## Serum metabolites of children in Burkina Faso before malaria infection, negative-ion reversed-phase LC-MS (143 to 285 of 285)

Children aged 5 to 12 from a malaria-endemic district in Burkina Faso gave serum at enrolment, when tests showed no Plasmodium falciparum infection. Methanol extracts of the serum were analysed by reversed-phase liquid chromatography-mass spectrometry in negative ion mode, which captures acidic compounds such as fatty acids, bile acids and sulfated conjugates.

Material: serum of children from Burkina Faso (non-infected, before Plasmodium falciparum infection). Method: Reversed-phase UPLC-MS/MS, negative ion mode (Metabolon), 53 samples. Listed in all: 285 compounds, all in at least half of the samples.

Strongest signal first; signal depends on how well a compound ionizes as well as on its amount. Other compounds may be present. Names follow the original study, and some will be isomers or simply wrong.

Taurolithocholic acid 3-sulfate; Stearidonic acid: detected in 52 of 53; 2-Hydroxyisocaproic acid; 3-Methylcatechol sulfate; 6-Bromotryptophan; 2-Hydroxynervonic acid (tentative); FA 16:1;DC (tentative); 2-Hydroxy-3-methylvaleric acid; gamma-CEHC; 4-Vinylguaiacol sulfate: detected in 52 of 53; 6-Oxopiperidine-2-carboxylic acid; FA 20:1;DC (tentative); Pregnenolone sulfate: detected in 51 of 53; Azelaic acid; Lithocholic acid sulfate; Eicosanedioic acid; Thyroxine; Methyl glucopyranoside; N6-Acetyllysine; Fibrinopeptide A (5-16) (tentative); Glycolithocholic acid: detected in 51 of 53.
14-HDoHE or 17-HDoHE; Propionylglycine; 3-Hydroxyhexanoic acid; Dodecanedioic acid; 4-Acetamidobutanoic acid; 12,13-DiHOME; Glycochenodeoxycholic acid glucuronide; FA 12:1;DC (tentative): detected in 52 of 53; Tetradecanedioic acid; Isoleucylglycine; Dopamine 3-O-sulfate; p-Cresol glucuronide (tentative): detected in 52 of 53; 3-(3-Hydroxyphenyl)propionic acid: detected in 48 of 53; Glycohyocholic acid; 4-Methylguaiacol sulfate; Methylnaphthyl sulfate (tentative); 5alpha-Pregnane-3beta,20alpha-diol disulfate; C-Glycosyltryptophan; Fibrinopeptide A (3-16) (tentative); 3-Methoxycatechol sulfate: detected in 52 of 53; N-Acetylcarnosine: detected in 50 of 53.
4-Hydroxyphenylpyruvic acid: detected in 52 of 53; Vanillylmandelic acid; Androsterone sulfate: detected in 52 of 53; Valylglycine: detected in 50 of 53; Isoursodeoxycholic acid; Cortisone; 1-Carboxyethylphenylalanine; 2-Hydroxyfluorene sulfate; N-Palmitoylserine: detected in 50 of 53; N-Palmitoylglycine; Kynurenic acid; 2'-Deoxyuridine; N-Acetyl-2-aminooctanoic acid (tentative); 2-Hydroxyoctanoic acid: detected in 52 of 53; Phenylacetic acid; 4-Hydroxyphenylacetic acid: detected in 52 of 53; Tridecenedioic acid (tentative): detected in 49 of 53; N-Acetylphenylalanine; Tauromuricholic acid: detected in 51 of 53; LPG 16:0 (tentative); Dihydrothymine.
N-Acetylvaline; Acisoga; Oleoyl ethanolamide; 2,4-Dimethylphenol sulfate or 2,5-Dimethylphenol sulfate; N-Acetylisoleucine: detected in 52 of 53; 4-Hydroxycoumarin: detected in 48 of 53; 21-Hydroxypregnenolone disulfate: detected in 52 of 53; LPG 18:2 (tentative); gamma-Glutamylvaline; gamma-Glutamyltyrosine: detected in 51 of 53; Tetradecadienedioic acid (tentative): detected in 50 of 53; Hydroquinone sulfate; 2-Hydroxyhexanoic acid: detected in 49 of 53; N-Acetylleucine: detected in 50 of 53; Isobutyrylglycine: detected in 51 of 53; Indolepropionylglycine; 1-Carboxyethylvaline: detected in 52 of 53; 2-Aminophenol sulfate; 2-Aminoadipic acid; 8-Hydroxyoctanoic acid: detected in 42 of 53; 4-Acetylphenol sulfate: detected in 52 of 53.
Tyramine O-sulfate; Taurochenodeoxycholic acid 3-sulfate: detected in 48 of 53; Isovalerylglycine: detected in 44 of 53; N-Oleoylserine; Eugenol sulfate: detected in 46 of 53; beta-Citrylglutamic acid; N6-Carbamoylthreonyladenosine; Undecanedioic acid; 2-Furoylglycine: detected in 46 of 53; Androstenediol monosulfate: detected in 50 of 53; N2,N5-Diacetylornithine; N-Formylanthranilic acid: detected in 49 of 53; LPG 18:0; Isoeugenol sulfate: detected in 51 of 53; N-Acetyltyrosine: detected in 52 of 53; N6-Succinyladenosine: detected in 51 of 53; Dopamine 4-sulfate: detected in 47 of 53; N-Stearoyltaurine; Hexanoylglutamine: detected in 52 of 53; N-Linoleoyltaurine (tentative): detected in 47 of 53; Vanillactic acid.
Fibrinopeptide A (tentative): detected in 46 of 53; N-Stearoylserine (tentative); 2'-O-Methyluridine; 5-Hydroxyhexanoic acid: detected in 35 of 53; 5alpha-Pregnane-3beta,20alpha-diol monosulfate: detected in 51 of 53; Xanthosine; N-Formylphenylalanine: detected in 46 of 53; N-Acetylaspartylglutamic acid: detected in 50 of 53; 2-Ethylphenyl sulfate: detected in 51 of 53; 7-Hydroxyindole sulfate: detected in 50 of 53; 3-Hydroxydodecanedioic acid (tentative): detected in 34 of 53; Dihydrouracil: detected in 35 of 53; N4-Acetylcytidine: detected in 52 of 53; N-Linoleoylserine (tentative): detected in 36 of 53; 5-Hydroxyindoleacetic acid: detected in 48 of 53; 3-(3-Amino-3-carboxypropyl)uridine (tentative); Corticosterone: detected in 42 of 53; 1-Carboxyethylleucine; Indole-3-carboxylic acid; 4-Hydroxyphenylacetylglutamine: detected in 52 of 53; Pyrraline: detected in 45 of 53.
Methyl 4-hydroxybenzoate sulfate: detected in 49 of 53; 3beta-Hydroxy-5-cholenoic acid: detected in 49 of 53; Homovanillic acid: detected in 47 of 53; Taurodeoxycholic acid 3-sulfate: detected in 43 of 53; Tetrahydrocortisol sulfate: detected in 49 of 53; S-Adenosylhomocysteine: detected in 52 of 53; 1-Carboxyethylisoleucine; 3-Acetylphenol sulfate: detected in 46 of 53; Salicyluric acid glucuronide (tentative): detected in 41 of 53; Hexanoylglycine: detected in 40 of 53; 1-Carboxyethyltyrosine: detected in 45 of 53; 1-Hydroxy-2-naphthoic acid: detected in 50 of 53; Phenol glucuronide: detected in 44 of 53; Syringol sulfate: detected in 38 of 53; Threonylphenylalanine: detected in 43 of 53; 3-Methoxytyramine sulfate: detected in 52 of 53; Phenylacetylglutamic acid: detected in 36 of 53.